Title: RBM5 RNA binding motif protein 5 in Sus scrofa [A0A286ZJY1]

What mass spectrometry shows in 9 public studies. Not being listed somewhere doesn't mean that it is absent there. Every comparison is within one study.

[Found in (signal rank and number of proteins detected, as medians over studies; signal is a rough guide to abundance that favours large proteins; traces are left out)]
- granulosa cells — no. 720 of 4300 (1 study)
- pancreatic ductal organoids — no. 3000 of 8300 (1 study)
- peripheral blood mononuclear cells — no. 1800 of 2800 (1 study)
- anterior pituitary cells — no. 3000 of 6400 (1 study)
- endometrium — no. 2900 of 5100 (1 study)
- lung — no. 3500 of 6100 (1 study)
- longissimus dorsi muscle — no. 3200 of 5100 (1 study)
- pancreas — no. 3800 of 6500 (2 studies, 3300 to 4200)

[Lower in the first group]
- longissimus dorsi muscle of small-body Lijiang pigs | 6 months vs 0 months old, small-body Lijiang pigs | quantified only in small 0 mo (n=3)